## Pyruvate dehydrogenase [ubiquinone] (poxB), Escherichia coli

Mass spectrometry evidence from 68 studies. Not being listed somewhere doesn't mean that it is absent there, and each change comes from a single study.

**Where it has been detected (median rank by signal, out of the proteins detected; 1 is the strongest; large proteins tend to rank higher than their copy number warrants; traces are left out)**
- cultured cells (Escherichia coli with Escherichia phage hildybeyeler) — rank 320 of 2400 (1 study)
- biofilm — rank 350 of 2100 (2 studies, 300 to 400)
- cultured cells (Escherichia coli with Eggerthella lenta) — rank 330 of 1300 (1 study)
- cultured cells — rank 470 of 1700 (56 studies, middle half 240 to 870)
- adhered cells — rank 390 of 1000 (1 study)
- cultured cells (Escherichia coli with Piromyces finnis) — rank 730 of 1600 (1 study)
- cultured cells (Escherichia coli with Escherichia virus T7) — rank 1300 of 2700 (1 study)

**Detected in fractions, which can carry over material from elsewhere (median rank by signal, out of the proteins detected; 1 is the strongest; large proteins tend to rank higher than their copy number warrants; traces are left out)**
- cultured cells, protein aggregates — rank 150 of 2400 (1 study)
- cultured cells, soluble high molecular weight fraction — rank 190 of 1800 (1 study)
- cultured cells, insoluble fraction — rank 130 of 440 (1 study)
- cultured cells, Tris-soluble fraction — rank 200 of 830 (1 study)
- cultured cells, soluble fraction — rank 510 of 2100 (1 study)

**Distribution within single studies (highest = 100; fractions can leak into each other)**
- fractions of cultured cells: membrane vesicles 100, membrane vesicles, gradient fraction 11 99, membrane vesicles, gradient fraction 8 90, membrane vesicles, gradient fraction 10 90, down to membrane vesicles, gradient fraction 3 42

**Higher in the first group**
- Escherichia coli BW25113 cultures carrying the pMW118 vector | ssrA deletion vs wild type, both with pMW118 vector | 1.7-fold (n=3)
- Escherichia coli BW25113 total proteome | combined ettA, uup, yheS and ybiT deletion vs wild type | 1.5-fold (n=2)
- Escherichia coli K12 cells recovered from titanium discs after 24 h | nanopillar surface NW-850-5 vs smooth titanium control surface | 1.7-fold (n=3)
- uropathogenic Escherichia coli CFT073 cells grown in MOPS glucose minimal medium | fur deletion vs wild type, anaerobic growth | 2-fold (n=3)
- uropathogenic Escherichia coli CFT073 cells grown in MOPS glucose minimal medium | fur ryhB double deletion vs wild type, aerobic growth | 1.8-fold (n=3)
- Escherichia coli K-12 MG1655 cells grown in MOPS glucose minimal medium | fur deletion vs wild type, aerobic growth | 1.6-fold (n=3)
- Escherichia coli K-12 DH5α cells grown in M9LB medium | early stationary phase vs exponential phase | 1.6-fold (n=3)
- OOPS interphase (protein-RNA adducts) from UV-cross-linked Escherichia coli K-12 DH5α cells grown in M9LB medium | exponential phase vs lag phase | 1.5-fold (n=3)
- OOPS interphase (protein-RNA adducts) from UV-cross-linked Escherichia coli K-12 DH5α cells grown in M9LB medium | early stationary phase vs exponential phase | 1.4-fold (n=3)
- Escherichia coli ATCC 25922 grown to early stationary phase in Mueller-Hinton broth | nitroxoline-resistant mutant M1 vs wild type | 2.6-fold (n=4)
- Escherichia coli ATCC 25922 grown to early stationary phase in Mueller-Hinton broth | nitroxoline-resistant mutant M7 vs wild type | 1.8-fold (n=4)
- Escherichia coli K-12 MG1655 cultures | lon E240K suppressor vs rnpA49 parent, both at 30 C | 1.5-fold (n=2)
- Escherichia coli K-12 MG1655 cultures | lon E240K suppressor vs rnpA49 parent, both at 40 C | 1.4-fold (n=2)
- soluble fraction of E. coli delta metC cells grown in minimal medium to stationary phase | Resc4 expression vs natural metC expression | 1.6-fold (n=3)

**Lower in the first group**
- Escherichia coli W3110 Δrha cells carrying a rhamnose-inducible expression vector, grown in LB | periplasmic hGH production (Hbp signal peptide) vs empty vector | quantified only in empty vector (n=3)
- Escherichia coli K-12 cells growing in LB | 90 min outgrowth vs stationary phase (0 min) | 4.1-fold (n=2)
- Escherichia coli K-12 MG1655 cells grown in Gutnick minimal medium and nitrogen-starved for 24 h | hfq deletion vs wild type | 4.8-fold (n=3)
- Escherichia coli BW25113 cells grown anaerobically in LB with nitrate | tusA deletion vs wild type | 2.4-fold (n=3)
- engineered formatotrophic Escherichia coli K4 strains carrying the mevalonate pathway plasmid | evolved K4Me2 vs K4e parental strain, during mevalonate production | 1.9-fold (n=4)
- engineered formatotrophic Escherichia coli K4 strains | evolved K4Me1 vs K4e parental strain | 1.8-fold (n=3)
- engineered formatotrophic Escherichia coli K4 strains | evolved K4Me2 vs K4e parental strain | 2.4-fold (n=3)
- Escherichia coli BW25113 cells grown in M9 minimal medium | glucose plus casamino acids vs glucose only, wild type | 1.6-fold (n=3)
- Escherichia coli BW25113 cells grown in M9 minimal medium | glucose plus casamino acids vs glucose only, argR deletion | 1.7-fold (n=3)
- Escherichia coli cells grown in M9 minimal medium | glucose plus casamino acids vs glucose only, strain LY177 | 1.7-fold (n=3)

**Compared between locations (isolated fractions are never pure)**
- Escherichia coli cultured cells | outer membrane vesicles vs parent whole bacteria | 81-fold lower (n=3)